# Citrate synthase (PADG_04710) in Paracoccidioides brasiliensis

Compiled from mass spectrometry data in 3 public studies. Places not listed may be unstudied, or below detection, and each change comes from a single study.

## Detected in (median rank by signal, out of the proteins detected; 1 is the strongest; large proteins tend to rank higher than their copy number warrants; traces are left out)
• yeast cells  #14 of 1200 (1 study)
• cultured cells  #25 of 1000 (2 studies, 18 to 32)

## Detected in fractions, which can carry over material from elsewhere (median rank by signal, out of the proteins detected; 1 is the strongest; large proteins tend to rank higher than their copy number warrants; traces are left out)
• cultured cells, extracellular vesicles  #190 of 660 (1 study)